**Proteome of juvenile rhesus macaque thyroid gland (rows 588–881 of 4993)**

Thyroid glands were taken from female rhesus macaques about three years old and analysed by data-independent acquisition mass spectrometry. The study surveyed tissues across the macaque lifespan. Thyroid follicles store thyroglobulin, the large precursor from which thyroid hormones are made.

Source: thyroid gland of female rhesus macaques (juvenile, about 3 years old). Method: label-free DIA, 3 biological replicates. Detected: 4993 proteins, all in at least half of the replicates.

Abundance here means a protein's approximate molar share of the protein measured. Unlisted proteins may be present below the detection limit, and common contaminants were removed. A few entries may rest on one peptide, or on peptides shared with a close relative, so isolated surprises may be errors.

588. RPS11 – Small ribosomal subunit protein uS17; 79 ppm
589. LIN7C – Protein lin-7 homolog; 79 ppm
590. EHD1 – EH domain-containing protein 1; 79 ppm
591. LOC100425930 – Tryptase delta 1; 78 ppm
592. DYNC1H1 – Cytoplasmic dynein 1 heavy chain 1; 78 ppm
593. UBE2N – E2 ubiquitin-conjugating enzyme; 78 ppm
594. EGK_15255 – Iodotyrosine deiodinase 1; 78 ppm
595. PGLS – 6-phosphogluconolactonase; 78 ppm
596. CCT3 – T-complex protein 1 subunit gamma; 78 ppm
597. ACSL1 – Long-chain-fatty-acid--CoA ligase; 77 ppm
598. MMS19 – MMS19 nucleotide excision repair protein; 77 ppm
599. EGK_06115 – Neuroblast differentiation-associated protein AHNAK; 77 ppm
600. GLO1 – Lactoylglutathione lyase; 77 ppm
601. A0A1D5QGP4; 77 ppm
602. PRKCSH – Glucosidase 2 subunit beta; 77 ppm
603. A0A1D5RK31; 77 ppm
604. F6QAX2 – Tubulin beta chain; 76 ppm
605. DDAH2 – DDAH family member 2, ADMA-independent; 76 ppm
606. AK2 – Adenylate kinase 2, mitochondrial; 76 ppm
607. TNIK – non-specific serine/threonine protein kinase; 75 ppm
608. GLB1 – Beta-galactosidase; 75 ppm
609. UQCRC2 – Ubiquinol-cytochrome c reductase core protein II; 75 ppm
610. CMPK1 – UMP-CMP kinase; 75 ppm
611. TMPO – Thymopoietin; 75 ppm
612. GOT1 – Aspartate aminotransferase; 74 ppm
613. MLEC – Malectin; 74 ppm
614. A0A1D5R901; 74 ppm
615. BPIFA1 – BPI fold-containing family A member 1; 74 ppm
616. HSPA9 – Stress-70 protein, mitochondrial; 74 ppm
617. DONSON – ATP synthase peripheral stalk subunit OSCP, mitochondrial; 74 ppm
618. A0A0H4LJN0 – Immunglobulin light chain variable region; 74 ppm
619. PLCH1 – Phosphoinositide phospholipase C; 74 ppm
620. SYPL1 – Synaptophysin like 1; 74 ppm
621. EGK_08523 – Medium-chain acyl-CoA ligase ACSF2, mitochondrial; 74 ppm
622. EGK_11809 – Histidine-rich glycoprotein; 74 ppm
623. DHX9 – ATP-dependent RNA helicase A; 73 ppm
624. ATP2A2 – Calcium-transporting ATPase; 73 ppm
625. EGK_10180 – Deoxyribonuclease-2-alpha; 73 ppm
626. PPP2R1A – Protein phosphatase 2 scaffold subunit Aalpha; 73 ppm
627. FLNC – Filamin C; 73 ppm
628. ALDH1A1 – aldehyde dehydrogenase (NAD(+)); 73 ppm
629. NIT2 – Omega-amidase NIT2; 73 ppm
630. A0A1D5QQ28; 73 ppm
631. TACSTD1 – Epithelial cell adhesion molecule; 73 ppm
632. PDCD6IP – Programmed cell death 6-interacting protein; 72 ppm
633. A0A1D5QS47; 71 ppm
634. A0A1D5Q7D1; 71 ppm
635. CAND1 – Cullin associated and neddylation dissociated 1; 71 ppm
636. ERLIN2 – Erlin; 71 ppm
637. CTNND1 – Catenin delta 1; 71 ppm
638. AK3 – Adenylate kinase 3; 70 ppm
639. SPR – Sepiapterin reductase; 70 ppm
640. A0A1D5QWZ3; 70 ppm
641. RRAS – RAS related; 70 ppm
642. ALDH6A1 – Methylmalonate-semialdehyde/malonate-semialdehyde dehydrogenase [acylating], mitochondrial; 70 ppm
643. ATP5PD – ATP synthase peripheral stalk subunit d; 70 ppm
644. A0A1D5Q5K4; 70 ppm
645. MAOB – Amine oxidase; 70 ppm
646. ACTR3 – Actin related protein 3; 70 ppm
647. SERPINA3 – Alpha-1-antichymotrypsin; 70 ppm
648. F6R3N5; 69 ppm
649. CLTA – Clathrin light chain; 69 ppm
650. F6W5K7; 69 ppm
651. SUCLA2 – Succinate--CoA ligase [ADP-forming] subunit beta, mitochondrial; 69 ppm
652. A0A1D5Q4L3; 69 ppm
653. DIAPH1 – Protein diaphanous homolog 1; 69 ppm
654. EGK_08045 – Arachidonate 15-lipoxygenase; 69 ppm
655. KRT19 – Keratin, type I cytoskeletal 19; 68 ppm
656. PLIN1 – Perilipin; 68 ppm
657. PGK2 – Phosphoglycerate kinase; 68 ppm
658. F7EU16; 68 ppm
659. ST14 – matriptase; 68 ppm
660. HNRNPL – Heteroous nuclear ribonucleoprotein L; 67 ppm
661. EGK_12054 – Coatomer subunit beta'; 67 ppm
662. CCT4 – T-complex protein 1 subunit delta; 67 ppm
663. DYNLL2 – Dynein light chain; 67 ppm
664. WARS – Tryptophan--tRNA ligase, cytoplasmic; 67 ppm
665. G6PD – Glucose-6-phosphate 1-dehydrogenase; 67 ppm
666. MGST2 – Microsomal glutathione S-transferase 2; 66 ppm
667. ECI1 – Enoyl-CoA delta isomerase 1, mitochondrial; 66 ppm
668. EGK_20177 – Peptidyl-prolyl cis-trans isomerase; 66 ppm
669. CAPZA2 – F-actin-capping protein subunit alpha; 66 ppm
670. NDUFB10 – NADH dehydrogenase [ubiquinone] 1 beta subcomplex subunit 10; 66 ppm
671. PPA1 – Inorganic pyrophosphatase; 66 ppm
672. MGST3 – Glutathione S-transferase 3, mitochondrial; 66 ppm
673. TOMM20 – Mitochondrial import receptor subunit TOM20 homolog; 65 ppm
674. F7G304; 65 ppm
675. HNRNPUL2 – Heterogeneous nuclear ribonucleoprotein U-like protein 2; 65 ppm
676. KHSRP – Far upstream element-binding protein 2; 65 ppm
677. PCMT1 – Protein-L-isoaspartate O-methyltransferase; 65 ppm
678. GSTK1 – Glutathione S-transferase kappa; 65 ppm
679. DLAT – Dihydrolipoamide acetyltransferase component of pyruvate dehydrogenase complex; 65 ppm
680. F6WHL1; 65 ppm
681. RPS19 – Small ribosomal subunit protein eS19; 65 ppm
682. A0A1D5Q6M3; 65 ppm
683. ARPC2 – Arp2/3 complex 34 kDa subunit; 65 ppm
684. HDLBP – Vigilin; 64 ppm
685. ATP5I – ATP synthase F(0) complex subunit e, mitochondrial; 64 ppm
686. EGK_14738 – Complement factor B; 64 ppm
687. F7D0N2; 64 ppm
688. EFNA1 – Ephrin-A1; 64 ppm
689. A0A1D5RAZ5; 64 ppm
690. A0A1D5QB83; 64 ppm
691. EGK_07722 – Endoplasmic reticulum metallopeptidase 1; 64 ppm
692. A0A1D5R907; 63 ppm
693. A0A1D5QYM6; 63 ppm
694. SEPTIN9 – Septin 9; 63 ppm
695. ILF3 – Interleukin enhancer binding factor 3; 63 ppm
696. SRSF7 – Serine and arginine rich splicing factor 7; 63 ppm
697. VMA21 – Vacuolar ATPase assembly integral membrane protein VMA21; 63 ppm
698. APOE – Apolipoprotein E; 62 ppm
699. F6XR95; 62 ppm
700. S100A11 – Protein S100; 62 ppm
701. CEPT1 – Choline/ethanolaminephosphotransferase 1; 62 ppm
702. F7C7H6; 62 ppm
703. F7FKY6; 62 ppm
704. MX2 – Interferon-induced GTP-binding protein Mx2; 62 ppm
705. F6S4I0; 62 ppm
706. A0A1D5RDD4; 61 ppm
707. UCP1 – Uncoupling protein 1; 61 ppm
708. GRN – Progranulin; 61 ppm
709. H1-10 – H1.10 linker histone; 61 ppm
710. ANXA11 – Annexin; 61 ppm
711. A0A1D5QF15 – T cell receptor alpha variable 12-3; 61 ppm
712. EGK_19792 – Uncharacterized protein; 61 ppm
713. SIAE – Sialate O-acetylesterase; 61 ppm
714. TCP1 – T-complex protein 1 subunit alpha; 61 ppm
715. ATP5E – ATP synthase F1 subunit epsilon; 61 ppm
716. ACOT4 – palmitoyl-CoA hydrolase; 61 ppm
717. EPHX1 – Epoxide hydrolase; 60 ppm
718. PRPF19 – Pre-mRNA-processing factor 19; 60 ppm
719. CCT7 – T-complex protein 1 subunit eta; 60 ppm
720. CORO1B – Coronin; 60 ppm
721. ELAVL1 – ELAV-like protein; 60 ppm
722. A0A1D5QJJ6; 60 ppm
723. PCYOX1 – Prenylcysteine oxidase 1; 59 ppm
724. CROCC – Ciliary rootlet coiled-coil, rootletin; 59 ppm
725. PDLIM1 – PDZ and LIM domain 1; 59 ppm
726. RBP4 – Retinol-binding protein 4; 59 ppm
727. MB – Myoglobin; 59 ppm
728. PHB2 – Prohibitin; 59 ppm
729. ECHDC1 – Ethylmalonyl-CoA decarboxylase; 59 ppm
730. PPA2 – Inorganic pyrophosphatase; 58 ppm
731. A0A1D5Q2R6 – Purine rich element binding protein A; 58 ppm
732. NDUFA9 – NADH dehydrogenase [ubiquinone] 1 alpha subcomplex subunit 9, mitochondrial; 58 ppm
733. EGK_13264 – Carbonyl reductase (NADPH); 58 ppm
734. EIF4H – Eukaryotic translation initiation factor 4H; 58 ppm
735. LOC703365 – Heteroous nuclear ribonucleoprotein H2; 58 ppm
736. CLEC3B – C-type lectin domain family 3 member B; 57 ppm
737. ARL6IP5 – PRA1 family protein; 57 ppm
738. HNRNPLL – Heteroous nuclear ribonucleoprotein L like; 57 ppm
739. PARP1 – Poly [ADP-ribose] polymerase; 57 ppm
740. SUCLG2 – Succinate--CoA ligase [GDP-forming] subunit beta, mitochondrial; 57 ppm
741. PAFAH1B1 – Platelet-activating factor acetylhydrolase IB subunit alpha; 57 ppm
742. SNX3 – Sorting nexin-3; 57 ppm
743. NUTF2 – Nuclear transport factor 2; 57 ppm
744. RABL3 – Rab-like protein 3; 57 ppm
745. EIF5A – Eukaryotic translation initiation factor 5A; 56 ppm
746. CAPG – Macrophage-capping protein; 56 ppm
747. VTN – Vitronectin; 56 ppm
748. DDAH1 – Dimethylarginine dimethylaminohydrolase 1; 56 ppm
749. A0A1D5QMI0; 56 ppm
750. A0A1D5Q8V1; 56 ppm
751. EGK_07498 – Endoplasmic reticulum resident protein 44; 56 ppm
752. UGDH – UDP-glucose 6-dehydrogenase; 56 ppm
753. BCAP31 – B-cell receptor-associated protein; 56 ppm
754. PTPA – Serine/threonine-protein phosphatase 2A activator; 56 ppm
755. H2BC10 – Histone H2B; 55 ppm
756. DCUN1D2 – Defective in cullin neddylation 1 domain containing 2; 55 ppm
757. GIMAP4 – GTPase, IMAP family member 4; 55 ppm
758. CASK – Peripheral plasma membrane protein CASK; 55 ppm
759. IMPA1 – Inositol-1-monophosphatase; 55 ppm
760. AGRN – Agrin; 55 ppm
761. A0A1D5Q909; 54 ppm
762. ARPC3 – Actin-related protein 2/3 complex subunit 3; 54 ppm
763. VAPA – Vesicle-associated membrane protein-associated protein A; 54 ppm
764. ZYX – Zyxin; 54 ppm
765. EGK_13188 – Protein KNP-I; 54 ppm
766. MATR3 – Matrin-3; 54 ppm
767. FBL – Fibrillarin; 54 ppm
768. ERICH3 – Quinone oxidoreductase; 54 ppm
769. PPP1CA – Serine/threonine-protein phosphatase; 54 ppm
770. F6VSH3; 54 ppm
771. RPS17 – Small ribosomal subunit protein eS17; 54 ppm
772. SEPTIN11 – Septin; 54 ppm
773. A0A1D5QP73; 54 ppm
774. PSMA1 – Proteasome subunit alpha type; 54 ppm
775. F7H6A2; 54 ppm
776. QARS1 – Glutamine--tRNA ligase; 54 ppm
777. THY1 – Thy-1 membrane glycoprotein; 54 ppm
778. CNN3 – Calponin; 53 ppm
779. EGK_11536 – ADP-ribosylation factor; 53 ppm
780. EGK_10517 – Cytochrome c oxidase subunit 7A1, mitochondrial; 53 ppm
781. NACA – Nascent polypeptide associated complex subunit alpha; 53 ppm
782. MYOF – Myoferlin; 53 ppm
783. A0A1D5QEI2; 53 ppm
784. CA1 – Carbonic anhydrase; 53 ppm
785. ATP8 – ATP synthase complex subunit 8; 53 ppm
786. GLRX – Glutaredoxin-1; 53 ppm
787. IMMT – MICOS complex subunit MIC60; 52 ppm
788. A0A1D5REF1; 52 ppm
789. A0A1D5QDB6; 52 ppm
790. EGK_06285 – Mitochondrial carrier homolog 2; 52 ppm
791. XRN1 – 5'-3' exoribonuclease 1; 52 ppm
792. MARC2 – Mitochondrial amidoxime reducing component 2; 52 ppm
793. CD74 – Ia antigen-associated invariant chain; 52 ppm
794. A0A1D5R1M9 – S-phase kinase-associated protein 1; 52 ppm
795. MDC1 – Mediator of DNA damage checkpoint 1; 52 ppm
796. ACLY – ATP-citrate synthase; 52 ppm
797. PCM1 – Pericentriolar material 1; 52 ppm
798. EGK_15552 – Alpha-mannosidase; 52 ppm
799. SNRPB – Small nuclear ribonucleoprotein-associated protein; 52 ppm
800. A0A1D5RF77; 52 ppm
801. CYC1 – Cytochrome c1, heme protein, mitochondrial; 52 ppm
802. NUDT3 – Small ribosomal subunit protein eS10; 52 ppm
803. MAL2 – Mal, T cell differentiation protein 2; 51 ppm
804. GAA – Lysosomal alpha-glucosidase; 51 ppm
805. F6QL03; 51 ppm
806. F7FYX9; 51 ppm
807. TMEM258 – Dolichyl-diphosphooligosaccharide-protein glycosyltransferase subunit TMEM258; 51 ppm
808. PLPP3 – Phospholipid phosphatase 3; 51 ppm
809. LAP3 – Cytosol aminopeptidase; 50 ppm
810. FSCN1 – Fascin; 50 ppm
811. SLC17A5 – Sialin; 50 ppm
812. A0A1D5RJN2; 50 ppm
813. UGP2 – UTP--glucose-1-phosphate uridylyltransferase; 50 ppm
814. EGK_12355 – Hydroxyacylglutathione hydrolase, mitochondrial; 50 ppm
815. COPA – Coatomer subunit alpha; 50 ppm
816. A0A1D5Q656; 50 ppm
817. EGK_02797 – tRNA (uracil-5-)-methyltransferase homolog A; 50 ppm
818. PA2G4 – Proliferation-associated protein 2G4; 50 ppm
819. PC – Pyruvate carboxylase; 50 ppm
820. CES1 – Carboxylic ester hydrolase; 50 ppm
821. C17orf61 – Transmembrane protein 256; 50 ppm
822. A0A1D5REJ0; 50 ppm
823. F7HAK4; 50 ppm
824. EGK_10078 – Collagen alpha-3(V) chain; 49 ppm
825. B4GALT1 – Beta-1,4-galactosyltransferase; 49 ppm
826. QDPR – Dihydropteridine reductase; 49 ppm
827. F6VS17; 49 ppm
828. F6X927; 49 ppm
829. F11R – Junctional adhesion molecule A; 49 ppm
830. BLVRA – Biliverdin reductase A; 49 ppm
831. ALDH7A1 – Alpha-aminoadipic semialdehyde dehydrogenase; 49 ppm
832. A0A1D5Q3Z5; 49 ppm
833. ILF2 – Interleukin enhancer-binding factor 2; 49 ppm
834. ACADS – Short-chain specific acyl-CoA dehydrogenase, mitochondrial; 49 ppm
835. F7ESV5; 49 ppm
836. UQCRQ – Cytochrome b-c1 complex subunit 8; 48 ppm
837. KHDRBS1 – KH domain-containing, RNA-binding, signal transduction-associated protein 1; 48 ppm
838. SDHB – Succinate dehydrogenase [ubiquinone] iron-sulfur subunit, mitochondrial; 48 ppm
839. PLBD1 – Phospholipase B-like; 48 ppm
840. VPS26A – VPS26, retromer complex component A; 48 ppm
841. ESYT1 – Extended synaptotagmin-1; 48 ppm
842. NDUFV1 – NADH dehydrogenase [ubiquinone] flavoprotein 1, mitochondrial; 48 ppm
843. EGK_18323 – Enhancer of rudimentary homolog; 48 ppm
844. ARL8B – ADP-ribosylation factor-like protein 8B; 48 ppm
845. SRP9 – Signal recognition particle 9 kDa protein; 48 ppm
846. A0A1D5R1P4; 48 ppm
847. COPB1 – Coatomer subunit beta; 48 ppm
848. TMED10 – Transmembrane emp24 domain-containing protein 10; 47 ppm
849. EPRS – Bifunctional glutamate/proline--tRNA ligase; 47 ppm
850. GMDS – GDP-mannose 4,6 dehydratase; 47 ppm
851. PGRMC2 – Membrane-associated progesterone receptor component 2; 47 ppm
852. LGALS3BP – Galectin-3-binding protein; 47 ppm
853. IDH1 – Isocitrate dehydrogenase [NADP]; 47 ppm
854. SSB – La ribonucleoprotein; 47 ppm
855. HSPA4 – Heat shock 70 kDa protein 4; 47 ppm
856. SUB1 – Activated RNA polymerase II transcriptional coactivator p15; 47 ppm
857. EGK_01062 – Adenosylhomocysteinase; 47 ppm
858. GNL1 – Guanine nucleotide-binding protein-like 1; 47 ppm
859. ENSA – Alpha-endosulfine; 47 ppm
860. SLC9A3R2 – Na(+)/H(+) exchange regulatory cofactor NHE-RF2 isoform a; 47 ppm
861. EGK_02217 – Laminin subunit alpha-5; 47 ppm
862. A0A1D5Q7J2; 46 ppm
863. KRAS – small monomeric GTPase; 46 ppm
864. PML – Protein PML; 46 ppm
865. LOC711174 – Large ribosomal subunit protein eL21; 46 ppm
866. TUBA1B – Tubulin alpha chain; 46 ppm
867. MTHFD1 – C-1-tetrahydrofolate synthase, cytoplasmic; 46 ppm
868. F6T0E0; 46 ppm
869. MPST – Sulfurtransferase; 46 ppm
870. F7H5T4; 46 ppm, detected in 2 of 3
871. A0A1D5QW71; 46 ppm
872. ACY1 – Aminoacylase-1; 46 ppm
873. BDH1 – D-beta-hydroxybutyrate dehydrogenase, mitochondrial; 46 ppm
874. TF – Serotransferrin; 46 ppm
875. DCTN2 – Dynactin subunit 2; 46 ppm
876. A0A1D5Q4F5; 46 ppm
877. A0A1D5REY6; 46 ppm
878. A0A1D5QL29; 46 ppm
879. CAPZB – F-actin-capping protein subunit beta; 46 ppm
880. CDA – Cytidine deaminase; 45 ppm
881. ACTA1 – Actin, cytoplasmic 1; 45 ppm